# MMRN1 Multimerin-1, Homo sapiens

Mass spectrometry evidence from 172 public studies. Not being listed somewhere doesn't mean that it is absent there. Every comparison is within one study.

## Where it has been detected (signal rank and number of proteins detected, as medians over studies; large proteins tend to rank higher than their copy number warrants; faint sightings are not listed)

internal thoracic artery endothelial cells: no. 21 of 3000 (1 study)
blood platelets: no. 27 of 2600 (4 studies, 21 to 63)
dermal microvascular endothelial cells: no. 48 of 6500 (1 study)
platelets: no. 52 of 3100 (7 studies, 26 to 94)
liver endothelial cells: no. 120 of 8400 (1 study)
endothelial colony forming cells: no. 120 of 8300 (1 study)
dermal lymphatic endothelial cells: no. 100 of 4600 (1 study)
brain endothelial cells: no. 200 of 8500 (1 study)
kidney endothelial cells: no. 250 of 8500 (1 study)
peripheral blood mononuclear cells: no. 220 of 6100 (4 studies, 120 to 2700)
cardiac endothelial cells: no. 290 of 8400 (1 study)
lung endothelial cells: no. 300 of 8500 (1 study)
cerebral thrombus: no. 79 of 530 (1 study)
endothelial cells: no. 240 of 4300 (1 study)
leukocytes: no. 120 of 880 (1 study)
blood outgrowth endothelial cells: no. 390 of 8300 (1 study)
spleen: no. 290 of 3200 (1 study)
HUVEC: no. 430 of 6000 (7 studies, 170 to 4200)
white blood cells: no. 270 of 2100 (2 studies, 230 to 310)
placenta barrier model: no. 510 of 7000 (1 study)
thrombus: no. 260 of 1800 (2 studies, 110 to 410)
liver sinusoidal endothelial cells: no. 580 of 6800 (1 study)
aortic endothelial cells: no. 590 of 6100 (2 studies, 210 to 960)
urine: no. 270 of 1100 (9 studies, middle half 180 to 380)
platelet-rich fibrin: no. 110 of 180 (1 study)
brain microvascular endothelial cells: no. 690 of 6500 (2 studies, 430 to 940)
pleura: no. 690 of 5500 (1 study)
blood: no. 430 of 2200 (2 studies, 370 to 490)
mural thrombus: no. 410 of 1700 (1 study)
blood serum: no. 240 of 450 (7 studies, 180 to 340)
umbilical vein endothelial cells: no. 820 of 5400 (5 studies, 620 to 2000)
coronary artery endothelial cells: no. 700 of 3900 (4 studies, 140 to 1000)
CD34+ bone marrow cells: no. 740 of 4100 (1 study)
iPSC-derived endothelial cells: no. 1100 of 6700 (1 study)
blood plasma: no. 380 of 750 (8 studies, middle half 310 to 420)
bone marrow plasma cells: no. 970 of 4400 (2 studies, 770 to 1200)
amniotic fluid: no. 610 of 1700 (2 studies, 350 to 870)
occipital artery: no. 1000 of 4200 (1 study)
vertebra: no. 1300 of 5700 (1 study)
skull bone marrow: no. 1300 of 4300 (1 study)
vertebra bone marrow: no. 1500 of 5400 (1 study)
CD4+CCR6+ T cells: no. 1500 of 5000 (1 study)
monocytes: no. 1300 of 3100 (2 studies, 430 to 2100)
pelvis bone marrow: no. 1700 of 5500 (1 study)
lymph node perfusate: no. 910 of 1500 (1 study)
fibroblastic foci: no. 1300 of 2700 (1 study)
pelvis: no. 1800 of 5400 (1 study)
skull: no. 1600 of 4200 (2 studies, 1400 to 1900)
subcutaneous adipose tissue: no. 1800 of 4800 (2 studies, 1700 to 1900)
lentoid bodies: no. 2400 of 8700 (1 study)
thoracic aorta: no. 2300 of 6800 (1 study)
bronchoalveolar lavage fluid: no. 1300 of 2000 (1 study)
temporal artery: no. 2000 of 4200 (1 study)
lung: no. 2600 of 7300 (4 studies, 1400 to 5900)
skin: no. 2100 of 4400 (2 studies, 2000 to 2100)
AML blasts: no. 2300 of 5000 (1 study)
olfactory mucosa: no. 1900 of 3300 (1 study)
craniopharyngioma: no. 2500 of 5300 (1 study)
nasal mucosa: no. 2200 of 4000 (1 study)
placental villi (Homo sapiens with Zika virus): no. 2100 of 3200 (1 study)
placental villi: no. 2100 of 3200 (1 study)
breast: no. 3200 of 7300 (1 study)
meninges: no. 2100 of 3100 (1 study)
skeletal muscle: no. 2700 of 5100 (1 study)
melanoma: no. 3300 of 7300 (1 study)
peripheral blood leukemia cells: no. 2900 of 5600 (3 studies, 1400 to 3700)
carotid atherosclerotic plaque: no. 2600 of 4400 (1 study)
lung microvascular endothelial cells: no. 2700 of 4600 (1 study)
peripheral blood leukocytes: no. 2600 of 4100 (1 study)
cerebral organoids: no. 3700 of 7800 (1 study)
OCI-AML2 cells: no. 2900 of 4400 (1 study)
pancreatic neuroendocrine neoplasm: no. 3700 of 7000 (1 study)
intermediate monocytes: no. 2800 of 4100 (1 study)
CD34+ hematopoietic stem/progenitor cells: no. 3800 of 7000 (1 study)
AML cells: no. 3800 of 6000 (1 study)
pancreatic islets: no. 4300 of 6900 (1 study)
EA.hy926 cells: no. 4700 of 7900 (2 studies, 4600 to 4800)
metastatic pancreatic ductal adenocarcinoma tumor: no. 4500 of 7000 (1 study)
head and neck squamous cell carcinoma tumor: no. 5200 of 9200 (1 study)
embryoid bodies: no. 5200 of 9000 (1 study)
cancer cell lines: no. 4900 of 7300 (1 study)
medulloblastoma: no. 5200 of 8200 (1 study)
embryonic stem cells: no. 5500 of 9300 (2 studies, 5000 to 6100)
medulloblastoma tumor: no. 5200 of 8300 (1 study)
foreskin fibroblasts: no. 5700 of 9000 (1 study)
colorectal tumor: no. 6500 of 10000 (1 study)

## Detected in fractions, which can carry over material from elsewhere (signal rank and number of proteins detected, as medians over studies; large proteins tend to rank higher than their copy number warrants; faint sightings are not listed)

platelets, secretome: no. 15 of 1900 (1 study)
platelet releasate, secreted proteins: no. 6 of 170 (1 study)
brain microvascular endothelial cells, extracellular vesicles: no. 23 of 1500 (1 study)
leukocyte- and platelet-rich fibrin, culture medium: no. 41 of 900 (1 study)
hemodialysis filter membrane eluate, eluate: no. 47 of 1000 (1 study)
HUVEC, culture medium: no. 110 of 3100 (1 study)
HUVEC, extracellular matrix deposit: no. 86 of 1700 (1 study)
blood plasma, extracellular vesicles (Homo sapiens with Mycobacterium tuberculosis): no. 29 of 140 (1 study)
blood plasma, perchloric acid-soluble fraction: no. 63 of 660 (1 study)
blood plasma, depleted of abundant proteins: no. 150 of 2200 (9 studies, middle half 110 to 320)
blood plasma, extracellular vesicles: no. 100 of 950 (7 studies, 37 to 270)
platelets, extracellular vesicles: no. 85 of 570 (2 studies, 75 to 95)
CD138+ myeloma plasma cells, cell surface: no. 110 of 510 (1 study)
CD14+ monocytes, cell surface: no. 140 of 500 (1 study)
mesenchymal stromal cells, extracellular vesicles: no. 290 of 2200 (1 study)
blood vessel organoids, secretome: no. 140 of 510 (1 study)
blood serum, depleted of abundant proteins: no. 190 of 800 (6 studies, 26 to 270)
bone marrow, extracellular vesicles: no. 280 of 950 (1 study)
plasma cells, cell surface: no. 540 of 3500 (1 study)

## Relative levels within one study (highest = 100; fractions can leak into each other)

adipocytes 100, white adipose tissue 38, stromal vascular fraction 2

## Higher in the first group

about 26 weeks vs about 20 weeks of gestation [albumin-depleted amniotic fluid from pregnant women]: 1.4x (n=7)
activated platelet-rich plasma vs platelet-poor plasma [blood plasma fractions of elderly patients after depletion of abundant proteins]: 7.9x (n=32)
subarachnoid hemorrhage vs control [cerebrospinal fluid from human patients]: 2.1x (n=4)
embryoid body differentiation vs undifferentiated stem cells [embryoid bodies differentiated from human H9 embryonic stem cells vs human H9 embryonic stem cells]: 1.6x (n=3)
neoplastic parenchyma vs histologically healthy acinar parenchyma [microdissected parenchymal regions of pancreas from pancreatic ductal adenocarcinoma patients]: 15x (n=9)
aneurysm tissue without thrombus vs control aorta [infrarenal abdominal aorta tissue from human adults]: 8.6x (n=5)
iPSC-derived endothelial cells (day 21) vs undifferentiated iPSCs [human iPSC-derived endothelial cells vs human induced pluripotent stem cells]: quantified only in iEC (n=3)
miR-143 mimic vs scrambled control miRNA [primary human retinal endothelial cells]: 2.2x (n=4)
2 days after wounding vs 1 day after wounding [full-thickness skin biopsies from leg wounds of healthy older adults]: 2.5x (n=14)
7 days after wounding vs 1 day after wounding [full-thickness skin biopsies from leg wounds of healthy older adults]: 1.7x (n=14)
reconditioning with whole blood vs decellularized [tissue-engineered human veins]: 4.3x (n=15)

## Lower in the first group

adrenocortical tumour vs normal adrenal tissue [adrenal gland tissue from children]: 2.1x (n=32)
EBV infection (4 days) vs uninfected [primary B cells isolated from human peripheral blood and cultured]: 2.4x (n=3)
EBV infection (7 days) vs uninfected [primary B cells isolated from human peripheral blood and cultured]: 4.3x (n=3)
EBV infection (14 days) vs uninfected [primary B cells isolated from human peripheral blood and cultured]: 6.8x (n=3)
7 days storage vs immediate processing, citrate tube [large extracellular vesicles isolated from blood plasma of healthy adults]: 5.1x (n=3)
12 months of age vs 3 months of age [serum from infants in a mother-infant cohort]: 1.5x (n=22)
triple-negative breast tumor vs matched adjacent non-tumor tissue [surgically resected breast tissue from patients with triple-negative breast cancer]: 6.8x (n=9)
1% O2 vs 20% O2 for 7 days [primary human coronary artery endothelial cells cultured for 7 days]: 1.7x (n=5)
lung tumor vs normal tumor-adjacent tissue [lung tissue of non-small cell lung cancer patients]: 2.2x (n=25)
1 mM glyoxal (48 h) vs untreated [primary human umbilical vein endothelial cells (HUVEC)]: 2x (n=4)
laminar shear stress vs static [human umbilical vein endothelial cells (HUVEC) cultured under flow or static conditions]: 1.7x (n=4)
laminar vs oscillatory shear stress [human umbilical vein endothelial cells (HUVEC) cultured under flow or static conditions]: 1.7x (n=4)
CKD stage 5 vs healthy controls [urine of adult people]: 6.1x (n=6)
recipients 4 weeks after transplantation vs donors before transplantation [urine of people in living kidney transplantation]: 1.9x (n=23)

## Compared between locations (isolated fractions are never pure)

primary adipocytes vs stromal vascular fraction [Homo sapiens]: 49x higher (n=7)
immortalized HCMEC/D3 cells vs primary HBMVEC [Homo sapiens]: 12x lower (n=3)
HUVECs vs iPSCs [Homo sapiens]: quantified only in HUVEC (n=3)
nucleus vs cytosol [human neural stem cells]: 4.1x higher (n=4)
skull vs pelvis [Homo sapiens]: 1.5x higher (n=15)
whole adipose tissue vs stromal vascular fraction [Homo sapiens]: 19x higher (n=7)

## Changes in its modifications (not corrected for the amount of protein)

S597 phosphorylation (Q13201): kinase-dead DYRK1A(K188R)-SFB vs wild-type DYRK1A-SFB overexpression [human RPE-1 retinal pigment epithelial cells]: 1.9x higher (n=4)
Y330 phosphotyrosine (Q13201): CRP-XL (10 µg/ml, 5 min) vs resting [washed blood platelets from healthy adult volunteers]: 2.2x lower (n=5)